== Pi4ka – Phosphatidylinositol 4-kinase alpha in Mus musculus [E9Q3L2] (entries 1 to 168 of 337) ==

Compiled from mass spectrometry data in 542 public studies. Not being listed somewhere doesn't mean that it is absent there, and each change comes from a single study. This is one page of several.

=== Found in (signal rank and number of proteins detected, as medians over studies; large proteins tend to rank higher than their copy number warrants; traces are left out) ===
• thalamus	no. 420 of 5200 (2 studies, 150 to 680)
• medial prefrontal cortex	no. 290 of 2400 (1 study)
• prefrontal cortex	no. 460 of 5600 (4 studies, 60 to 620)
• cortical GFP-negative cells	no. 480 of 4700 (1 study)
• visceral adipose tissue	no. 700 of 8700 (1 study)
• glomeruli	no. 760 of 9700 (1 study)
• N9 microglia	no. 680 of 6300 (1 study)
• cortical astrocytes	no. 720 of 6500 (1 study)
• cerebral cortex	no. 630 of 4800 (14 studies, middle half 410 to 840)
• ventral tegmental area	no. 550 of 3200 (1 study)
• MIN6 cells	no. 910 of 8300 (1 study)
• B cells	no. 840 of 6800 (2 studies, 280 to 1400)
• liver endothelial cells	no. 660 of 4100 (1 study)
• striatum	no. 780 of 5400 (8 studies, middle half 540 to 900)
• liver sinusoidal endothelial cells	no. 860 of 6500 (1 study)
• brain	no. 760 of 5000 (43 studies, middle half 390 to 1200)
• activated CD4+ T cells	no. 750 of 4600 (2 studies, 530 to 970)
• hippocampus	no. 720 of 4200 (42 studies, middle half 470 to 1100)
• circle of Willis	no. 720 of 4000 (1 study)
• gonadal white adipocytes	no. 1000 of 7600 (1 study)
• Th2 cells	no. 1000 of 7200 (2 studies, 830 to 1200)
• kidney glomerulus	no. 1100 of 8800 (1 study)
• cerebellum	no. 840 of 4500 (10 studies, middle half 640 to 1400)
• alveolar macrophages	no. 800 of 4000 (1 study)
• corpus callosum	no. 910 of 5100 (2 studies, 480 to 1300)
• olfactory bulb	no. 810 of 3600 (3 studies, 590 to 1500)
• forebrain	no. 940 of 4700 (2 studies, 720 to 1200)
• frontal cortex	no. 1000 of 5400 (2 studies, 510 to 1500)
• midbrain	no. 990 of 5100 (1 study)
• ML-1 cells	no. 1200 of 7000 (1 study)
• microglia	no. 1100 of 6100 (6 studies, 560 to 4300)
• spermatocytes	no. 1200 of 7000 (1 study)
• lymph node T cells	no. 1200 of 7000 (1 study)
• cortex	no. 840 of 3400 (4 studies, 380 to 2200)
• kidney tubules	no. 1100 of 6100 (2 studies, 1000 to 1200)
• activated B cells	no. 1300 of 7800 (2 studies, 850 to 1700)
• mixed forebrain culture	no. 860 of 3300 (1 study)
• podocytes	no. 1100 of 5500 (2 studies, 940 to 1300)
• primary neurons	no. 1500 of 9200 (1 study)
• CD8+ T cells	no. 1300 of 6800 (9 studies, middle half 830 to 2300)
• adipose tissue	no. 1300 of 6500 (1 study)
• embryo head	no. 1400 of 7400 (1 study)
• NSC-34 cells	no. 1300 of 6300 (1 study)
• cardiomyocytes	no. 1000 of 3900 (2 studies, 880 to 1200)
• glomerular endothelial cells	no. 1000 of 4000 (1 study)
• colon epithelium (Mus musculus with Citrobacter rodentium)	no. 1300 of 6300 (1 study)
• preosteoclasts	no. 1200 of 5600 (1 study)
• cultured hippocampal neurons	no. 1100 of 4400 (1 study)
• saliva	no. 880 of 2700 (1 study)
• B16 cells	no. 1300 of 5600 (1 study)
• thoracic aorta	no. 1600 of 7900 (1 study)
• Th17 cells	no. 1400 of 6000 (1 study)
• muscle	no. 1100 of 3500 (1 study)
• colon epithelial cells	no. 1500 of 6800 (3 studies, 1000 to 3200)
• T-cell blasts	no. 1200 of 4100 (1 study)
• brainstem	no. 1300 of 5000 (2 studies)
• hypothalamus	no. 1200 of 3900 (9 studies, middle half 780 to 1600)
• spleen B cells	no. 1500 of 5900 (2 studies, 1200 to 1700)
• ventral mesencephalon	no. 730 of 1500 (1 study)
• caudate putamen	no. 730 of 1500 (1 study)
• cytotoxic T cells	no. 1600 of 6600 (5 studies, 650 to 2100)
• tenocytes	no. 1500 of 6200 (1 study)
• nucleus accumbens	no. 790 of 1700 (4 studies, 650 to 920)
• heart left ventricle	no. 1200 of 4200 (3 studies, 870 to 2600)
• subcutaneous adipose tissue	no. 1500 of 6200 (2 studies, 640 to 2400)
• blood myeloid cells	no. 1500 of 6000 (1 study)
• medial forebrain bundle	no. 780 of 1500 (1 study)
• spinal cord	no. 1200 of 3300 (5 studies, 440 to 2100)
• neural retina	no. 1600 of 6200 (2 studies, 1100 to 2200)
• motor cortex	no. 940 of 2100 (1 study)
• monocytic MDSCs	no. 890 of 1900 (1 study)
• dentate gyrus	no. 1300 of 3800 (2 studies, 1100 to 1500)
• round spermatids	no. 1600 of 6100 (2 studies, 1500 to 1800)
• mesangial cells	no. 1200 of 3500 (1 study)
• Hepa 1-6 cells	no. 1900 of 7800 (1 study)
• hepatocytes	no. 1800 of 6600 (3 studies, 1100 to 1900)
• glomerulus	no. 1400 of 4200 (3 studies, 1400 to 1900)
• lung	no. 1700 of 6300 (15 studies, middle half 1300 to 2600)
• kidney	no. 1600 of 5200 (21 studies, middle half 1300 to 2300)
• bone marrow inflammatory monocytes	no. 1800 of 6700 (1 study)
• bEnd.3 cells	no. 1600 of 5300 (2 studies, 1200 to 2100)
• hippocampal neurons	no. 1900 of 7300 (2 studies, 1800 to 2000)
• gonadal adipose tissue	no. 1800 of 6400 (1 study)
• pancreas	no. 1900 of 7000 (3 studies, 560 to 4000)
• spinal cord macrophages	no. 2100 of 8400 (1 study)
• heart	no. 1500 of 4500 (21 studies, middle half 1200 to 2500)
• pelvis	no. 1800 of 6100 (1 study)
• spleen	no. 1900 of 7000 (10 studies, middle half 1200 to 2800)
• ovary	no. 1900 of 6900 (2 studies, 900 to 2900)
• tendon	no. 1300 of 3000 (2 studies, 450 to 2100)
• B16-F10 cells	no. 2100 of 7400 (1 study)
• calvaria	no. 1600 of 4600 (1 study)
• naive CD8+ T cells	no. 1600 of 4700 (2 studies, 570 to 2700)
• GT1-7 cells	no. 1600 of 4200 (1 study)
• induced regulatory T cells	no. 1500 of 3800 (1 study)
• lacrimal gland	no. 950 of 1500 (1 study)
• quadriceps muscle	no. 1600 of 4200 (2 studies, 1200 to 2100)
• epididymal white adipose tissue	no. 1900 of 5500 (4 studies, 1400 to 2500)
• paw skin	no. 2100 of 6900 (2 studies, 2000 to 2200)
• right ventricle	no. 1800 of 4900 (3 studies, 710 to 2500)
• peritoneal mast cells	no. 1700 of 4700 (1 study)
• spermatogonia	no. 2200 of 7300 (1 study)
• AML cells	no. 1900 of 5600 (1 study)
• hippocampal slice culture	no. 1100 of 1700 (1 study)
• bone marrow-derived macrophages	no. 1900 of 5600 (10 studies, middle half 860 to 2200)
• naive CD4+ T cells	no. 1700 of 4200 (2 studies, 1500 to 1900)
• bone marrow	no. 2300 of 7600 (2 studies, 2100 to 2400)
• macrophages	no. 1900 of 5500 (2 studies, 1700 to 2200)
• immortalized macrophages	no. 1800 of 4900 (1 study)
• peritoneal exudate cells	no. 1800 of 4700 (1 study)
• aortic arch	no. 1100 of 1700 (1 study)
• retina	no. 1800 of 4500 (9 studies, middle half 910 to 1900)
• dorsal root ganglion	no. 2300 of 7900 (3 studies, 970 to 2600)
• brain endothelial cells	no. 1700 of 4300 (5 studies, 1400 to 2600)
• Ba/F3 cells	no. 1900 of 5300 (2 studies, 1900 to 2000)
• MutuDC cells	no. 2100 of 6400 (1 study)
• blood progenitor cells	no. 2400 of 8300 (1 study)
• testis	no. 2200 of 6600 (6 studies, 290 to 3600)
• bone marrow-derived dendritic cells (Mus musculus with Murine coronavirus)	no. 1400 of 2600 (1 study)
• CD4+ T cells	no. 2300 of 7100 (7 studies, 1300 to 4200)
• left ventricle	no. 1900 of 4900 (4 studies, 730 to 2700)
• fibroblasts	no. 2200 of 6400 (2 studies, 1300 to 3100)
• brown adipose tissue	no. 1900 of 4700 (8 studies, middle half 1200 to 2600)
• bone marrow-derived dendritic cells	no. 1400 of 2600 (1 study)
• γδT17 cells	no. 2200 of 6100 (1 study)
• forearm bone	no. 2200 of 6400 (1 study)
• gastric epithelial cells	no. 1900 of 4400 (1 study)
• pancreatic islets	no. 2400 of 7200 (4 studies, 1800 to 2900)
• bone marrow neutrophils	no. 1800 of 4100 (2 studies, 1500 to 2200)
• lung tumor	no. 2100 of 5500 (1 study)
• cerebral microvessels	no. 1400 of 2300 (1 study)
• distal colon	no. 2200 of 6000 (1 study)
• femur	no. 2300 of 6200 (1 study)
• osteoclasts	no. 1700 of 3400 (1 study)
• liver	no. 2200 of 5400 (57 studies, middle half 1600 to 2800)
• cortical neurons	no. 2300 of 6000 (5 studies, 650 to 3200)
• ileum	no. 2300 of 6100 (1 study)
• colon	no. 2600 of 7500 (5 studies, 810 to 3700)
• colon (Mus musculus with Citrobacter rodentium)	no. 2100 of 4700 (1 study)
• lung neutrophils	no. 1900 of 4000 (2 studies, 1700 to 2100)
• reticulocytes	no. 1300 of 1900 (1 study)
• NIH-3T3 cells	no. 2300 of 5700 (5 studies, 1500 to 3500)
• subcutaneous white adipose tissue	no. 2400 of 6100 (3 studies, 2000 to 2500)
• MH22a cells	no. 2500 of 6300 (1 study)
• cardiac outflow tract	no. 2500 of 6200 (1 study)
• T cells	no. 2600 of 6800 (2 studies, 2500 to 2700)
• lineage-negative bone marrow cells	no. 2000 of 4000 (1 study)
• alveolar type 2 cells	no. 2000 of 3700 (1 study)
• bone marrow pro/pre-B cells	no. 2100 of 4200 (1 study)
• proximal colon	no. 2500 of 5900 (1 study)
• sciatic nerve	no. 2700 of 7000 (3 studies, 2500 to 2800)
• natural killer cells	no. 2200 of 4600 (2 studies, 1800 to 2600)
• mini-oocytes	no. 2600 of 6000 (1 study)
• blood basophils	no. 2000 of 3700 (1 study)
• splenic red pulp macrophages	no. 2700 of 6400 (1 study)
• activated splenocytes	no. 2400 of 5000 (1 study)
• lung fibroblasts	no. 2800 of 7100 (1 study)
• left atrium	no. 2400 of 5300 (2 studies, 2000 to 2900)
• right atrium	no. 2500 of 5500 (2 studies, 1900 to 3100)
• embryonic stem cells	no. 2500 of 5300 (15 studies, middle half 2100 to 3000)
• aorta	no. 2300 of 4400 (3 studies, 2000 to 2500)
• Neuro-2a cells	no. 2900 of 7200 (2 studies, 2200 to 3600)
• liver-recruited macrophages	no. 2300 of 4600 (1 study)
• submandibular gland	no. 2100 of 3900 (1 study)
• hippocampal graft (Homo sapiens with Mus musculus)	no. 3000 of 7600 (1 study)
• sublingual gland	no. 2200 of 3900 (1 study)
• Purkinje cells	no. 1800 of 2600 (1 study)
• pericytes	no. 2500 of 5000 (1 study)